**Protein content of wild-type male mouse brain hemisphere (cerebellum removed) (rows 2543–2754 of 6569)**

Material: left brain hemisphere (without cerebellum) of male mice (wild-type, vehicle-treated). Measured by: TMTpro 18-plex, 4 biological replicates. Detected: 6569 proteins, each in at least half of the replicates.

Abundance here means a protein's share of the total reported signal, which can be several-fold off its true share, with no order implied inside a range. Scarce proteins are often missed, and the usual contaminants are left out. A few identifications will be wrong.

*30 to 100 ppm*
- Aamdc – Mth938 domain-containing protein
- Ace – Angiotensin-converting enzyme
- Ache – Acetylcholinesterase
- Actc1/Acta2/Actg2 – Actin, alpha cardiac muscle 1
- Actr1a – Alpha-centractin
- Adcy2 – Adenylate cyclase type 2
- Adcy8 – Adenylate cyclase type 8
- Akap1 – A-kinase anchor protein 1, mitochondrial
- Akap7 – A-kinase anchor protein 7 isoform alpha
- Ampd3 – AMP deaminase 3
- Ankmy2 – Ankyrin repeat and MYND domain-containing protein 2
- Ap3m1 – AP-3 complex subunit mu-1
- Apba2 – Amyloid-beta A4 precursor protein-binding family A member 2
- Apbb1 – Amyloid beta precursor protein binding family B member 1
- Arid1a – AT-rich interactive domain-containing protein 1A
- Arih1 – E3 ubiquitin-protein ligase ARIH1
- Arl8a – ADP-ribosylation factor-like protein 8A
- Aspscr1 – Tether containing UBX domain for GLUT4
- Atat1 – Alpha-tubulin N-acetyltransferase 1
- Atg16l1 – Autophagy-related protein 16-1
- Atg5 – Autophagy protein 5
- Atp5mk – ATP synthase F(0) complex subunit k, mitochondrial
- Atp6ap2 – Renin receptor
- Bola2 – BolA-like protein 2
- Brd4 – Bromodomain-containing protein 4
- Brk1 – Protein BRICK1
- Bub3 – Mitotic checkpoint protein BUB3
- C2cd5 – C2 domain-containing protein 5
- Carm1 – Histone-arginine methyltransferase CARM1
- Cbarp – Voltage-dependent calcium channel beta subunit-associated regulatory protein
- Ccdc136 – Coiled-coil domain-containing protein 136
- Ccdc43 – Coiled-coil domain-containing protein 43
- Cdk14 – Cyclin-dependent kinase 14
- Cdk18 – Cyclin-dependent kinase 18
- Cisd2 – CDGSH iron-sulfur domain-containing protein 2
- Ckm – Creatine kinase M-type
- Clcn3 – H(+)/Cl(-) exchange transporter 3
- Clec16a – Protein CLEC16A
- Clvs1 – Clavesin-1
- Cnpy3 – Protein canopy homolog 3
- Col6a3 – Collagen, type VI, alpha 3
- Cpne2 – Copine-2
- Cracd – Capping protein-inhibiting regulator of actin dynamics
- Cspg4 – Chondroitin sulfate proteoglycan 4
- Cstf2 – Cleavage stimulation factor subunit 2
- Ctsb – Cathepsin B
- Czib – CXXC motif containing zinc binding protein
- Dctn6 – Dynactin subunit 6
- Dennd1a – DENN domain-containing protein 1A
- Dglucy – D-glutamate cyclase, mitochondrial
- Diras1 – GTP-binding protein Di-Ras1
- Dnal1 – Dynein axonemal light chain 1
- Dock7 – Dedicator of cytokinesis protein 7
- Dynll1 – Dynein light chain 1, cytoplasmic
- Dynlrb1 – Dynein light chain roadblock-type 1
- Efl1 – Elongation factor-like GTPase 1
- Eif2a – Eukaryotic translation initiation factor 2A
- Eipr1 – EARP and GARP complex-interacting protein 1
- Elmod1 – ELMO domain-containing protein 1
- Eps8 – Epidermal growth factor receptor kinase substrate 8
- Eri3 – ERI1 exoribonuclease 3
- Ero1a – ERO1-like protein alpha
- Evl – Ena/VASP-like protein
- Faah – Fatty-acid amide hydrolase 1
- Fam169a – Soluble lamin-associated protein of 75 kDa
- Fam177a1 – Protein FAM177A1
- Fam234b – Protein FAM234B
- Fam91a1 – Protein FAM91A1
- Fibp – Acidic fibroblast growth factor intracellular-binding protein
- Fkbp5 – Peptidyl-prolyl cis-trans isomerase FKBP5
- Fntb – Protein farnesyltransferase subunit beta
- G3bp1 – Ras GTPase-activating protein-binding protein 1
- Gabra4 – Gamma-aminobutyric acid receptor subunit alpha-4
- Galk1 – Galactokinase
- Gatad2b – Transcriptional repressor p66-beta
- Gbe1 – 1,4-alpha-glucan-branching enzyme
- Gcc2 – GRIP and coiled-coil domain-containing protein 2
- Gcdh – Glutaryl-CoA dehydrogenase, mitochondrial
- Gmppb – Mannose-1-phosphate guanylyltransferase catalytic subunit beta
- Gmpr2 – GMP reductase 2
- Gnb1 – Guanine nucleotide-binding protein G(I)/G(S)/G(T) subunit beta-1
- Gnpda2 – Glucosamine-6-phosphate deaminase 2
- Golgb1 – Golgin B1
- Gramd1b – Protein Aster-B
- Gsdme – Gasdermin-E
- Gstm7 – Glutathione S-transferase Mu 7
- Gtpbp1 – GTP-binding protein 1
- H2az2/H2az1 – Histone H2A.V
- Habp4 – Intracellular hyaluronan-binding protein 4
- Hdac2 – Histone deacetylase 2
- Hectd3 – E3 ubiquitin-protein ligase HECTD3
- Herc1 – HECT-type E3 ubiquitin transferase
- Hint2 – Adenosine 5'-monophosphoramidase HINT2
- Hint3 – Adenosine 5'-monophosphoramidase HINT3
- Hmgb3 – High mobility group protein B3
- Hmgcl – Hydroxymethylglutaryl-CoA lyase, mitochondrial
- Hnrnph3 – Heterogeneous nuclear ribonucleoprotein H3
- Homer3 – Homer protein homolog 3
- Igsf21 – Immunoglobulin superfamily member 21
- Ik – Protein Red
- Ipcef1 – Interactor protein for cytohesin exchange factors 1
- Iqgap2 – Ras GTPase-activating-like protein IQGAP2
- Itch – E3 ubiquitin-protein ligase Itchy
- Itga6 – Integrin alpha-6
- Kcnc1 – Voltage-gated potassium channel KCNC1
- Kcnd2 – A-type voltage-gated potassium channel KCND2
- Kifap3 – Kinesin-associated protein 3
- L2hgdh – L-2-hydroxyglutarate dehydrogenase, mitochondrial
- Lancl1 – Glutathione S-transferase LANCL1
- Lin7c – Protein lin-7 homolog C
- Lmtk3 – Serine/threonine-protein kinase LMTK3
- Lrrc8a – Volume-regulated anion channel subunit LRRC8A
- Magoh/Magohb – Protein mago nashi homolog
- Maip1 – m-AAA protease-interacting protein 1, mitochondrial
- Mark4 – MAP/microtubule affinity-regulating kinase 4
- Mia2 – Melanoma inhibitory activity protein 2
- Mri1 – Methylthioribose-1-phosphate isomerase
- Mrpl39 – Large ribosomal subunit protein mL39
- Mtmr9 – Myotubularin-related protein 9
- Mybbp1a – Myb-binding protein 1A
- Naa35 – N-alpha-acetyltransferase 35, NatC auxiliary subunit
- Nhlrc2 – NHL repeat-containing protein 2
- Nipsnap3b – Protein NipSnap homolog 3B
- Nsg2 – Neuronal vesicle trafficking-associated protein 2
- Numb – Protein numb homolog
- Opa3 – Optic atrophy 3 protein homolog
- Osbpl9 – Oxysterol-binding protein-related protein 9
- Paip1 – Polyadenylate-binding protein-interacting protein 1
- Pals1 – Protein PALS1
- Pank4 – 4'-phosphopantetheine phosphatase
- Papss1 – Bifunctional 3'-phosphoadenosine 5'-phosphosulfate synthase 1
- Pcbp3 – Poly(rC)-binding protein 3
- Pcdh10 – OL-protocadherin isoform
- Peak1 – Inactive tyrosine-protein kinase PEAK1
- Pex14 – Peroxisomal membrane protein PEX14
- Pex5 – Peroxisomal targeting signal 1 receptor
- Pfdn1 – Prefoldin subunit 1
- Pgam5 – Serine/threonine-protein phosphatase PGAM5, mitochondrial
- Pgm2 – Phosphopentomutase
- Phkb – Phosphorylase b kinase regulatory subunit beta
- Pir – Pirin
- Plcd1 – 1-phosphatidylinositol 4,5-bisphosphate phosphodiesterase delta-1
- Plekha5 – Pleckstrin homology domain containing, family A member 5
- Pnma8b – PNMA family member 8B
- Pnpt1 – Polyribonucleotide nucleotidyltransferase 1, mitochondrial
- Ppp1r12c – Protein phosphatase 1 regulatory subunit 12C
- Ppp2r5b – Serine/threonine-protein phosphatase 2A 56 kDa regulatory subunit beta isoform
- Ppp6r1 – Serine/threonine-protein phosphatase 6 regulatory subunit 1
- Prdx4 – Peroxiredoxin-4
- Prkaa1 – 5'-AMP-activated protein kinase catalytic subunit alpha-1
- Prph – Peripherin
- Prrc2b – Protein PRRC2B
- Prune1 – Exopolyphosphatase PRUNE1
- Psmb4 – Proteasome subunit beta type-4
- Psmb6 – Proteasome subunit beta type-6
- Pten – Phosphatidylinositol 3,4,5-trisphosphate 3-phosphatase and dual-specificity protein phosphatase PTEN
- Ptprj – Receptor-type tyrosine-protein phosphatase eta
- Pum1 – Pumilio homolog 1
- Rab27b – Ras-related protein Rab-27B
- Rab9a – Ras-related protein Rab-9A
- Rabgef1 – Rab5 GDP/GTP exchange factor
- Ralbp1 – RalA-binding protein 1
- Rgs14 – Regulator of G-protein signaling 14
- Rgs9 – Regulator of G-protein signaling 9
- Rin1 – Ras and Rab interactor 1
- Rpl28 – Large ribosomal subunit protein eL28
- Rpl31 – Large ribosomal subunit protein eL31
- Rpl36 – Large ribosomal subunit protein eL36
- Rpl37 – Large ribosomal subunit protein eL37
- Rprd1a – Regulation of nuclear pre-mRNA domain-containing protein 1A
- Rps23 – Small ribosomal subunit protein uS12
- Rps6ka1 – Ribosomal protein S6 kinase alpha-1
- Sarm1 – NAD(+) hydrolase SARM1
- Scn3b – Sodium channel regulatory subunit beta-3
- Sdk2 – Protein sidekick-2
- Sec13 – Protein SEC13 homolog
- Slc2a13 – Proton myo-inositol cotransporter
- Slc39a6 – Zinc transporter ZIP6
- Slc7a5 – Large neutral amino acids transporter small subunit 1
- Smap1 – Stromal membrane-associated protein 1
- Sord – Sorbitol dehydrogenase
- Sorl1 – Sortilin-related receptor
- Srprb – Signal recognition particle receptor subunit beta
- Stim1 – Stromal interaction molecule 1
- Stk38l – Serine/threonine-protein kinase 38-like
- Stx6 – Syntaxin-6
- Sult4a1 – Sulfotransferase 4A1
- Supt5h – Transcription elongation factor SPT5
- Supv3l1 – ATP-dependent RNA helicase SUPV3L1, mitochondrial
- Tbc1d13 – TBC1 domain family member 13
- Tbce – Tubulin-specific chaperone E
- Tenm2 – Teneurin-2
- Thsd7a – Thrombospondin type-1 domain-containing protein 7A
- Timm10 – Mitochondrial import inner membrane translocase subunit Tim10
- Timm9 – Mitochondrial import inner membrane translocase subunit Tim9
- Trappc6b – Trafficking protein particle complex subunit 6B
- Trim46 – Tripartite motif-containing protein 46
- Tsc1 – Hamartin
- Tsfm – Elongation factor Ts, mitochondrial
- Tspyl4 – Testis-specific Y-encoded-like protein 4
- Ttll12 – Tubulin--tyrosine ligase-like protein 12
- Ttr – Transthyretin
- Ttyh1 – Protein tweety homolog 1
- Txndc5 – Thioredoxin domain-containing protein 5
- Wasf3 – Actin-binding protein WASF3
- Washc4 – WASH complex subunit 4
- Wbp11 – WW domain-binding protein 11
- Wdr11 – WD repeat-containing protein 11
- Xpot – Exportin-T
- Ythdf1 – YTH domain-containing family protein 1
- Zranb2 – Zinc finger Ran-binding domain-containing protein 2
- Zwint – Outer kinetochore KNL1 complex subunit ZWINT